== Oryza sativa Uridine kinase (Os09g0505800) [Q0J0L4] ==

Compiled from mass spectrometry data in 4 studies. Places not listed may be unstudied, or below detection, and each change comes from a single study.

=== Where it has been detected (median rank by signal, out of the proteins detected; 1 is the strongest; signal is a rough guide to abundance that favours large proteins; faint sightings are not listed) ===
shoot (Oryza sativa with Rhizoctonia solani): no. 1500 of 4300 (1 study)
shoot: no. 1800 of 4300 (1 study)
leaf: no. 3400 of 7500 (3 studies, 1700 to 5400)